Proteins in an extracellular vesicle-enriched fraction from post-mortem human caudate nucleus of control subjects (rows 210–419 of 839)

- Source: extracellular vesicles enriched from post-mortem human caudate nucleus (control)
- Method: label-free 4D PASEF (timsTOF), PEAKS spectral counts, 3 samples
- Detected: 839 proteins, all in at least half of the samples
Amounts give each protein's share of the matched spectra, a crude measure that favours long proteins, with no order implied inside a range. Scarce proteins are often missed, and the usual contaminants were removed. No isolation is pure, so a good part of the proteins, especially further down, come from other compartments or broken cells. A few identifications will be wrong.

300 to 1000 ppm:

| gene | protein | annotated in |
| --- | --- | --- |
| AARS1 | Alanine--tRNA ligase, cytoplasmic | cytoplasm and nucleus |
| ABLIM1 | Actin-binding LIM protein 1 |  |
| ABLIM2 | Actin-binding LIM protein 2 |  |
| ACO2 | Aconitate hydratase, mitochondrial | mitochondrion |
| ACTN1 | Alpha-actinin-1 |  |
| ACTN2 | Alpha-actinin-2 |  |
| ACTR1A | Alpha-centractin |  |
| ADCYAP1 | Pituitary adenylate cyclase-activating polypeptide | secreted |
| ADIRF | Adipogenesis regulatory factor | nucleus |
| AGFG1 | Arf-GAP domain and FG repeat-containing protein 1 | nucleus and cytoplasmic vesicle |
| AHNAK | Neuroblast differentiation-associated protein AHNAK | nucleus |
| AKAP5 | A-kinase anchor protein 5 | postsynaptic recycling endosome membrane and cell projection |
| ALDH2 | Aldehyde dehydrogenase, mitochondrial | mitochondrion |
| ALYREF | THO complex subunit 4 | nucleus and cytoplasm |
| AMPD2 | AMP deaminase 2 |  |
| ANK3 | Ankyrin-3 | cytoplasm and cytoskeleton |
| ANKRD63 | Ankyrin repeat domain-containing protein 63 |  |
| ANXA1 | Annexin A1 | nucleus and cytoplasm |
| APOA1 | Apolipoprotein A-I |  |
| ATP1A2 | Sodium/potassium-transporting ATPase subunit alpha |  |
| ATP2B3 | Plasma membrane calcium-transporting ATPase 3 | cell membrane and presynaptic cell membrane |
| ATP2B4 | Plasma membrane calcium-transporting ATPase 4 |  |
| ATP5PO | ATP synthase peripheral stalk subunit OSCP, mitochondrial | mitochondrion |
| ATP6AP2 | Renin receptor |  |
| ATP6V1A | V-type proton ATPase catalytic subunit A | cytoplasm and cytosol |
| ATP6V1G1 | V-type proton ATPase subunit G 1 | apical cell membrane |
| CAMK2A | Calcium/calmodulin-dependent protein kinase type II subunit alpha |  |
| CAMK2B | Calcium/calmodulin-dependent protein kinase type II subunit beta | cytoplasm and cytoskeleton |
| CAMK4 | Calcium/calmodulin-dependent protein kinase type IV | cytoplasm and nucleus |
| CAPRIN1 | Caprin-1 |  |
| CARMIL2 | Capping protein, Arp2/3 and myosin-I linker protein 2 | cytoplasm and cytoskeleton |
| CDIP1 | Cell death-inducing p53-target protein 1 |  |
| CDV3 | Protein CDV3 homolog |  |
| CFL2 | Cofilin-2 | nucleus and cytoplasm |
| CHMP5 | Charged multivesicular body protein 5 | cytoplasm and cytosol |
| CKMT1A | Creatine kinase U-type, mitochondrial | mitochondrion |
| CLASP2 | CLIP-associating protein 2 |  |
| CNP | 2',3'-cyclic-nucleotide 3'-phosphodiesterase | membrane and melanosome |
| COX5A | Cytochrome c oxidase subunit 5A, mitochondrial | mitochondrion |
| COX5B | Cytochrome c oxidase subunit 5B, mitochondrial | mitochondrion |
| COX6B1 | Cytochrome c oxidase subunit 6B1 | mitochondrion |
| CSRP1 | Cysteine and glycine-rich protein 1 | nucleus |
| CTSB | Cathepsin B | lysosome and melanosome |
| CTSD | Cathepsin D |  |
| CTTN | Src substrate cortactin | cytoplasm and cytoskeleton |
| CXADR | Coxsackievirus and adenovirus receptor | cell membrane and basolateral cell membrane |
| DCTN1 | Dynactin subunit 1 |  |
| DDX6 | DDX6 protein |  |
| DLD | Dihydrolipoyl dehydrogenase |  |
| DNM1L | Dynamin-1-like protein | cytoplasm and cytosol |
| DTNA | Dystrobrevin alpha |  |
| DYNC1I1 | Cytoplasmic dynein 1 intermediate chain 1 | cytoplasm and chromosome |
| DYNLRB1 | Dynein light chain roadblock-type 1 |  |
| EPS15L1 | Epidermal growth factor receptor substrate 15-like 1 |  |
| FAIM2 | Protein lifeguard 2 |  |
| FAM241B | Protein FAM241B | membrane |
| FGA | Fibrinogen alpha chain | secreted |
| FKBP1A | Peptidyl-prolyl cis-trans isomerase FKBP1A | cytoplasm and cytosol |
| FSCN1 | Fascin | cytoplasm and cytosol |
| FTH1 | Ferritin heavy chain | cytoplasm and lysosome |
| FUS | RNA-binding protein FUS | nucleus |
| GDA | Guanine deaminase |  |
| GDI1 | Rab GDP dissociation inhibitor alpha | cytoplasm and Golgi |
| GJA1 | Gap junction alpha-1 protein | cell membrane and cell junction |
| GLUD1 | Glutamate dehydrogenase 1, mitochondrial | mitochondrion and endoplasmic reticulum |
| GNB1 | Guanine nucleotide-binding protein G(I)/G(S)/G(T) subunit beta-1 |  |
| GNG2 | Guanine nucleotide-binding protein subunit gamma |  |
| GORASP2 | Golgi reassembly-stacking protein 2 | Golgi and endoplasmic reticulum |
| GPHN | Molybdopterin molybdenumtransferase |  |
| H2AC25 | Histone H2A type 3 | nucleus and chromosome |
| H2AC4 | Histone H2A type 1-B/E | nucleus and chromosome |
| H2AC6 | Histone H2A type 1-C | nucleus and chromosome |
| H2BC11 | Histone H2B type 1-J | nucleus and chromosome |
| H2BC12 | Histone H2B type 1-K | nucleus and chromosome |
| H2BC12L | Histone H2B type F-S | nucleus and chromosome |
| H2BC13 | Histone H2B type 1-L | nucleus and chromosome |
| H2BC14 | Histone H2B type 1-M | nucleus and chromosome |
| H2BC15 | Histone H2B type 1-N | nucleus and chromosome |
| H2BC17 | Histone H2B type 1-O | nucleus and chromosome |
| H2BC18 | Histone H2B type 2-F | nucleus and chromosome |
| H2BC21 | Histone H2B type 2-E | nucleus and chromosome |
| H2BC26 | Histone H2B type 3-B | nucleus and chromosome |
| H2BC3 | Histone H2B type 1-B | nucleus and chromosome |
| H2BC4 | Histone H2B type 1-C/E/F/G/I | nucleus and chromosome |
| H2BC5 | Histone H2B type 1-D | nucleus and chromosome |
| H2BC9 | Histone H2B type 1-H | nucleus and chromosome |
| H4C1 | Histone H4 | nucleus and chromosome |
| HGS | Hepatocyte growth factor-regulated tyrosine kinase substrate |  |
| HNRNPC | Heterogeneous nuclear ribonucleoproteins C1/C2 |  |
| HNRNPDL | Heterogeneous nuclear ribonucleoprotein D-like | nucleus and cytoplasm |
| HNRNPK | Heterogeneous nuclear ribonucleoprotein K | cytoplasm and nucleus |
| HPCA | Neuron-specific calcium-binding protein hippocalcin | cytoplasm and cytosol |
| HSP90AA1 | Heat shock protein HSP 90-alpha | nucleus and cytoplasm |
| HSP90AB1 | Heat shock protein HSP 90-beta | cytoplasm and melanosome |
| HSPA1A | Heat shock 70 kDa protein 1A | cytoplasm and nucleus |
| HSPA1B | Heat shock 70 kDa protein 1B | cytoplasm and cytoskeleton |
| HSPA1L | HSPA1L |  |
| HSPA6 | Heat shock 70 kDa protein 6 |  |
| HSPA9 | Stress-70 protein, mitochondrial | mitochondrion and nucleus |
| HSPH1 | Heat shock protein 105 kDa | cytoplasm |
| IDH3A | Isocitrate dehydrogenase |  |
| IGSF8 | Immunoglobulin superfamily member 8 | cell membrane |
| ITSN1 | Intersectin-1 |  |
| JCAD | Junctional cadherin 5-associated protein | cell junction and adherens junction |
| JPT1 | Jupiter microtubule associated homolog 1 | nucleus and cytoplasm |
| LASP1 | LIM and SH3 domain protein 1 | cytoplasm and cell cortex |
| LDHA | L-lactate dehydrogenase A chain | cytoplasm |
| LGALS1 | Galectin-1 | secreted and extracellular space |
| LNPK | Endoplasmic reticulum junction formation protein lunapark | endoplasmic reticulum |
| LSM14B | Protein LSM14 homolog B |  |
| MIF | Macrophage migration inhibitory factor | secreted and cytoplasm |
| MRTFB | Myocardin-related transcription factor B | nucleus |
| MTDH | Protein LYRIC |  |
| MTSS2 | Protein MTSS 2 |  |
| MYL12A | Myosin regulatory light chain 12A |  |
| MYL12B | Myosin regulatory light chain 12B |  |
| NDRG2 | Protein NDRG2 | cytoplasm and perinuclear region |
| NDRG4 | Protein NDRG4 |  |
| NDUFS1 | NADH-ubiquinone oxidoreductase 75 kDa subunit mitochondrial |  |
| NDUFS4 | NADH dehydrogenase [ubiquinone] iron-sulfur protein 4, mitochondrial | mitochondrion |
| NDUFS5 | NADH dehydrogenase [ubiquinone] iron-sulfur protein 5 | mitochondrion |
| NEBL | Nebulette | cytoplasm |
| NECAP1 | Adaptin ear-binding coat-associated protein 1 |  |
| NFASC | Neurofascin |  |
| NUMBL | Numb-like protein |  |
| OXR1 | Oxidation resistance protein 1 | mitochondrion |
| PABPC1 | Polyadenylate-binding protein |  |
| PARK7 | Parkinson disease protein 7 | cell membrane and cytoplasm |
| PCDH1 | Protocadherin-1 | cell junction and cell membrane |
| PCLO | Protein piccolo | presynaptic active zone |
| PDHB | Pyruvate dehydrogenase E1 component subunit beta, mitochondrial | mitochondrion |
| PDYN | Proenkephalin-B |  |
| PEA15 | Astrocytic phosphoprotein PEA-15 | cytoplasm |
| PFN1 | Profilin-1 | cytoplasm and cytoskeleton |
| PIANP | PILR alpha-associated neural protein | membrane |
| PLIN3 | Perilipin-3 | lipid droplet and endosome membrane |
| PPP1R9B | Neurabin-2 | cytoplasm and cytoskeleton |
| PPP3CB | Serine/threonine-protein phosphatase 2B catalytic subunit beta isoform | cytoplasm |
| PRDX1 | Peroxiredoxin-1 |  |
| PRDX2 | Peroxiredoxin-2 | cytoplasm |
| PRDX3 | Thioredoxin-dependent peroxide reductase, mitochondrial | mitochondrion and cytoplasm |
| PRDX5 | Peroxiredoxin-5, mitochondrial | mitochondrion and cytoplasm |
| PRDX6 | Peroxiredoxin-6 | cytoplasm and lysosome |
| PRKAR2A | cAMP-dependent protein kinase type II-alpha regulatory subunit |  |
| PRRT1 | Proline-rich transmembrane protein 1 | cell membrane and synapse |
| PRRT3 | Proline-rich transmembrane protein 3 | membrane |
| PSAP | Prosaposin | lysosome and secreted |
| PSMF1 | Proteasome inhibitor PI31 subunit | cytoplasm and endoplasmic reticulum |
| PTPRN | Receptor-type tyrosine-protein phosphatase-like N | membrane and cytoplasmic vesicle |
| QDPR | Dihydropteridine reductase |  |
| QKI | KH domain-containing RNA-binding protein QKI | nucleus and cytoplasm |
| RAB1A | Ras-related protein Rab-1A | Golgi and endoplasmic reticulum |
| RAB1B | Ras-related protein Rab-1B | cytoplasm and membrane |
| RAB3A | Ras-related protein Rab-3A | cytoplasm and cytosol |
| RPL23A | 60S ribosomal protein L23a |  |
| RPLP2 | 60S acidic ribosomal protein P2 |  |
| RPS27A | Ubiquitin-40S ribosomal protein S27a |  |
| S100B | Protein S100-B | cytoplasm and nucleus |
| SCAMP3 | Secretory carrier-associated membrane protein 3 | membrane |
| SCG5 | Neuroendocrine protein 7B2 |  |
| SEC16A | Protein transport protein sec16 |  |
| SEPTIN11 | Septin 11 isoform CRA_b |  |
| SEPTIN5 | Septin-5 | cytoplasm and cytoskeleton |
| SEPTIN6 | Septin 6 isoform CRA_b |  |
| SEPTIN7 | Septin-7 |  |
| SEPTIN8 | Septin-8 | cytoplasm and cytoskeleton |
| SEPTIN9 | Septin-9 | cytoplasm and cytoskeleton |
| SLC1A3 | Amino acid transporter |  |
| SLC25A4 | ADP/ATP translocase 1 |  |
| SLC25A5 | ADP/ATP translocase 2 | mitochondrion and membrane |
| SLC25A6 | ADP/ATP translocase 3 | mitochondrion and membrane |
| SLC6A1 | Transporter |  |
| SLC6A3 | Sodium-dependent dopamine transporter | cell membrane and cell projection |
| SOD2 | Superoxide dismutase |  |
| SORBS1 | Sorbin and SH3 domain-containing protein 1 | cell junction and adherens junction |
| SPTBN2 | Spectrin beta chain, non-erythrocytic 2 | cytoplasm and cytoskeleton |
| SRGAP3 | SLIT-ROBO Rho GTPase-activating protein 3 |  |
| ST13 | Hsc70-interacting protein | cytoplasm |
| STIP1 | Stress-induced-phosphoprotein 1 | cytoplasm and nucleus |
| STX1B | Syntaxin-1B | membrane and nucleus |
| SVIP | Small VCP/p97-interacting protein | membrane and smooth endoplasmic reticulum membrane |
| SYNGAP1 | Ras/Rap GTPase-activating protein SynGAP |  |
| SYNGR1 | Synaptogyrin-1 | cytoplasmic vesicle and secretory vesicle |
| SYP | Synaptophysin | cytoplasmic vesicle and secretory vesicle |
| SYT1 | Synaptotagmin I isoform CRA_b |  |
| TAC1 | Protachykinin-1 | secreted |
| TAC3 | Tachykinin-3 | secreted |
| TAGLN3 | Transgelin-3 |  |
| TCP1 | T-complex protein 1 subunit alpha | cytoplasm and cytosol |
| TKT | Transketolase |  |
| TNR | Tenascin-R | secreted and extracellular space |
| TOLLIP | Toll-interacting protein | cytoplasm and endosome |
| TOM1 | Target of Myb1 membrane trafficking protein | cytoplasm and endosome membrane |
| TOM1L2 | TOM1-like protein 2 |  |
| TOMM22 | Mitochondrial import receptor subunit TOM22 homolog | mitochondrion |
| TOMM70 | Mitochondrial import receptor subunit TOM70 | mitochondrion |
| TPM3 | Tropomyosin alpha-3 chain |  |
| UBB | Polyubiquitin-B |  |
| UBC | Polyubiquitin-C |  |
| UBQLN4 | Ubiquilin-4 | nucleus and cytoplasm |
| VCAN | Versican core protein | secreted and extracellular space |
| VCP | Transitional endoplasmic reticulum ATPase | cytoplasm and cytosol |
| VDAC1 | Non-selective voltage-gated ion channel VDAC1 | mitochondrion and cell membrane |
| WDR44 | WD repeat-containing protein 44 | cytoplasm and cytosol |
| WIPF3 | WAS/WASL-interacting protein family member 3 |  |
| WNK2 | Serine/threonine-protein kinase WNK2 |  |
| YWHAH | 14-3-3 protein eta |  |
| YWHAQ | 14-3-3 protein theta | cytoplasm |

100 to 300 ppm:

| gene | description | annotated in |
| --- | --- | --- |
| CBR1 | Carbonyl reductase [NADPH] 1 | cytoplasm |
| NDUFAB1 | Acyl carrier protein, mitochondrial | mitochondrion |